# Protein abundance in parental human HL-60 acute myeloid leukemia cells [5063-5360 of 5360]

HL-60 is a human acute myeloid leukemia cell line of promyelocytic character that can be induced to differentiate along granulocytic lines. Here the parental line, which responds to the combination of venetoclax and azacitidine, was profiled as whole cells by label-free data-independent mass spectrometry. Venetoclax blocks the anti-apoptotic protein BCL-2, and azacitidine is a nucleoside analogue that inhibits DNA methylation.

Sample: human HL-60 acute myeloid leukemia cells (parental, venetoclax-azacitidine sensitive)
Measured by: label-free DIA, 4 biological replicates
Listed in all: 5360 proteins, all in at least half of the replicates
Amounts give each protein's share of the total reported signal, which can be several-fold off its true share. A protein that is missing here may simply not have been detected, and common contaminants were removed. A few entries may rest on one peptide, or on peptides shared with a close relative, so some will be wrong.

| gene name | share (ppm) |
| --- | --- |
| UBN2 | 0.76 |
| GALNT6 | 0.75 |
| TNK2 | 0.75 |
| ARHGAP35 | 0.75 |
| CASTOR2/CASTOR1 | 0.75 |
| MRPS16 | 0.75 |
| ING1 | 0.75 |
| TRAM2 | 0.74 |
| ATPAF2 | 0.73 |
| TLR6 | 0.73 |
| PGS1 | 0.73 |
| EIF4ENIF1 | 0.73 |
| PNPLA4 | 0.72 |
| DSCAML1 | 0.72 |
| MSI1 | 0.72 |
| MT1F | 0.72 |
| HDAC4 | 0.71 |
| DHRS13 | 0.71 |
| KLHL26 | 0.71 |
| COQ8B | 0.7 |
| SIRT6 | 0.7 |
| ANK2 | 0.7 |
| HMGXB4 | 0.69 |
| CLN3 | 0.69 |
| WBP4 | 0.69 |
| HERC1 | 0.69 |
| TUT7 | 0.68 |
| KIF3A | 0.68 |
| CNTRL | 0.68 |
| CPSF4 | 0.68 |
| PAK1 | 0.68 |
| ZKSCAN4 | 0.68 |
| ATP12A | 0.68 |
| COPS3 | 0.67 |
| ZBTB17 | 0.67 |
| EPHB1 | 0.67 |
| MIS12 | 0.67 |
| RALGAPA1 | 0.67 |
| AKNA | 0.67 |
| MRPL52 | 0.67 |
| NUP214 | 0.66 |
| SPECC1L | 0.66 |
| PTRH1 | 0.66 |
| PRSS37 | 0.66 |
| TLE5 | 0.65 |
| TSPAN14 | 0.65 |
| ZNF579 | 0.65 |
| ADSS1 | 0.64 |
| AMFR | 0.64 |
| PHC3 | 0.64 |
| CRCP | 0.63 |
| TWNK | 0.63 |
| FSD1L | 0.63 |
| IL17RA | 0.63 |
| PRSS53 | 0.62 |
| CAAP1 | 0.62 |
| UBR2 | 0.62 |
| BCKDHA | 0.62 |
| BRD8 | 0.61 |
| EXOC6B | 0.6 |
| RFWD3 | 0.6 |
| TPP1 | 0.6 |
| RAB6A | 0.59 |
| VAV2 | 0.59 |
| QSER1 | 0.59 |
| TJP2 | 0.59 |
| GALNS | 0.58 |
| CHMP7 | 0.58 |
| PLAUR | 0.58 |
| CREBBP | 0.58 |
| LGALSL | 0.57 |
| CLK3 | 0.57 |
| APOO | 0.57 |
| RNF34 | 0.57 |
| SPRYD7 | 0.57 |
| CLN5 | 0.57 |
| SATB2 | 0.56 |
| UPF3A | 0.56 |
| TBCE | 0.55 |
| ZNRF1 | 0.55 |
| CYP4F22 | 0.55 |
| SEPTIN7 | 0.55 |
| SDHD | 0.55 |
| TRIP12 | 0.55 |
| TASOR2 | 0.54 |
| PRKCD | 0.53 |
| KTN1 | 0.53 |
| TSTD2 | 0.53 |
| URI1 | 0.53 |
| DYM | 0.53 |
| DNPH1 | 0.53 |
| POLG2 | 0.53 |
| RNF168 | 0.52 |
| FBXL20 | 0.52 |
| DYNC2LI1 | 0.52 |
| BTK | 0.52 |
| CARD16 | 0.51 |
| EEIG2 | 0.51 |
| PISD | 0.51 |
| RAD54L | 0.51 |
| NECTIN1 | 0.51 |
| EXOG | 0.51 |
| DCTD | 0.51 |
| GDPGP1 | 0.5 |
| VAMP3 | 0.5 |
| SNX4 | 0.5 |
| UBR4 | 0.5 |
| SUMO3 | 0.5 |
| RXRA/RXRG | 0.5 |
| LRRC1 | 0.5 |
| MAFK | 0.5 |
| EZH2 | 0.5 |
| NSUN3 | 0.49 |
| SIKE1 | 0.49 |
| SRD5A3 | 0.49 |
| CLSPN | 0.49 |
| UBE2Q1 | 0.49 |
| PARL | 0.48 |
| LEF1 | 0.48 |
| MARK3 | 0.48 |
| SPRY2 | 0.48 |
| ARFGAP3 | 0.48 |
| LAMTOR2 | 0.48 |
| SIDT2 | 0.47 |
| MICOS10 | 0.47 |
| AACS | 0.47 |
| ITPRIP | 0.47 |
| PRRC2B | 0.46 |
| SLC36A2 | 0.46 |
| JUN | 0.46 |
| WASHC2A | 0.46 |
| NUDT6 | 0.46 |
| NR3C1 | 0.46 |
| SLC44A1 | 0.46 |
| FAM118B | 0.46 |
| RASSF5 | 0.46 |
| FOXRED1 | 0.45 |
| C10orf95 | 0.45 |
| TMEM209 | 0.45 |
| ZNF780A | 0.45 |
| ATG2B | 0.44 |
| DIAPH3 | 0.44 |
| USP9Y | 0.44 |
| PYCR3 | 0.44 |
| SPHK2 | 0.44 |
| TMEM214 | 0.44 |
| OSBPL11 | 0.43 |
| RAB1A | 0.43 |
| PKN2 | 0.43 |
| LENG8 | 0.43 |
| RTL8A | 0.43 |
| PDP1 | 0.42 |
| GINS3 | 0.42 |
| TLE4 | 0.42 |
| PIGBOS1 | 0.42 |
| ITGA6 | 0.41 |
| JADE2 | 0.41 |
| YAF2 | 0.41 |
| VAV1 | 0.41 |
| LXN | 0.41 |
| PRR3 | 0.4 |
| KDM1A | 0.4 |
| SEPHS2 | 0.4 |
| CRADD | 0.4 |
| EDRF1 | 0.39 |
| PTPN12 | 0.39 |
| NSMAF | 0.39 |
| HERPUD1 | 0.39 |
| C3orf38 | 0.39 |
| POC5 | 0.38 |
| HLA-B | 0.38 |
| RIN3 | 0.38 |
| CD69 | 0.37 |
| USP7 | 0.37 |
| LRRFIP1 | 0.37 |
| ZNF3 | 0.36 |
| C1orf52 | 0.36 |
| UBXN2A | 0.36 |
| TGFBR1 | 0.36 |
| LIMK1 | 0.35 |
| TMCO6 | 0.35 |
| CRACR2A | 0.35 |
| RCOR3 | 0.35 |
| VGLL4 | 0.35 |
| TRIP11 | 0.35 |
| PIK3CB | 0.34 |
| KIF18B | 0.34 |
| ZNF644 | 0.34 |
| GPAM | 0.34 |
| TSPAN31 | 0.34 |
| HASPIN | 0.34 |
| HELB | 0.33 |
| NAT1 | 0.33 |
| RAB4B | 0.33 |
| ZNF131 | 0.33 |
| LMO7 | 0.32 |
| DPH7 | 0.32 |
| UHRF1 | 0.32 |
| CGREF1 | 0.31 |
| INTS12 | 0.31 |
| FBXL18 | 0.31 |
| POLM | 0.31 |
| RLIM | 0.3 |
| MCL1 | 0.3 |
| LRRIQ1 | 0.3 |
| RNF31 | 0.29 |
| CAPN10 | 0.28 |
| PANK2 | 0.28 |
| SPIRE1 | 0.28 |
| XRCC4 | 0.28 |
| GGA1 | 0.27 |
| MAPRE3 | 0.27 |
| TAF1 | 0.27 |
| GDAP1 | 0.26 |
| IFT46 | 0.26 |
| FMR1 | 0.25 |
| DPH2 | 0.24 |
| FAM193B | 0.24 |
| DYNC2I2 | 0.24 |
| PRORP | 0.24 |
| ZNF654 | 0.24 |
| C22orf39 | 0.24 |
| PPM1F | 0.23 |
| JARID2 | 0.23 |
| TOB2 | 0.23 |
| GRAMD1C | 0.23 |
| MTA3 | 0.23 |
| PIK3C2B | 0.22 |
| LIMA1 | 0.22 |
| XDH | 0.22 |
| STK33 | 0.22 |
| TOMM7 | 0.22 |
| SPICE1 | 0.22 |
| TMEM167A | 0.22 |
| EHBP1 | 0.21 |
| NMT2 | 0.21 |
| PABPC1L | 0.21 |
| ZYG11B | 0.2 |
| IFI16 | 0.2 |
| PPP1R12A | 0.2 |
| ATP4A | 0.2 |
| TNFAIP2 | 0.19 |
| ACOX3 | 0.19 |
| PMS1 | 0.18 |
| LCOR | 0.18 |
| PCDHAC2 | 0.17 |
| LENG9 | 0.17 |
| AKAP1 | 0.17 |
| GTF2H1 | 0.17 |
| SRI | 0.17 |
| CDKN2AIPNL | 0.16 |
| PKP4 | 0.16 |
| ZNF564 | 0.16 |
| ZNF592 | 0.16 |
| FIG4 | 0.15 |
| ISCA1 | 0.15 |
| PCM1 | 0.15 |
| RO60 | 0.12 |
| DENND3 | 0.12 |
| HDAC2 | 0.12 |
| SGO2 | 0.11 |
| IFIH1 | 0.11 |
| PPP1R21 | 0.11 |
| UBE2J1 | 0.11 |
| MYNN | 0.11 |
| JMJD1C | 0.11 |
| ASPH | 0.1 |
| IFNA8 | 0.098 |
| PEX1 | 0.097 |
| RALGAPA2 | 0.095 |
| ZDHHC12 | 0.092 |
| MXRA7 | 0.092 |
| FTH1 | 0.09 |
| ERCC8 | 0.09 |
| MAFF | 0.085 |
| DNAJC5 | 0.084 |
| ADIPOR1 | 0.08 |
| SP4 | 0.077 |
| DUSP3 | 0.076 |
| C18orf21 | 0.075 |
| PPP1R12C | 0.074 |
| DFFB | 0.073 |
| RTTN | 0.071 |
| FCHSD1 | 0.07 |
| FAAP100 | 0.066 |
| TRA2B | 0.065 |
| IFRD1 | 0.062 |
| OTUD6B | 0.055 |
| APOBEC3F | 0.053 |
| KDM4B | 0.045 |
| CBX4 | 0.038 |
| MYO19 | 0.037 |
| ZEB1 | 0.026 |
| MMTAG2 | 0.022 |
| EFNB2 | 0.018 |
| ARF1 | 0.014 |
| GLG1 | 0.0034 |
| PLRG1 | 0.000027 |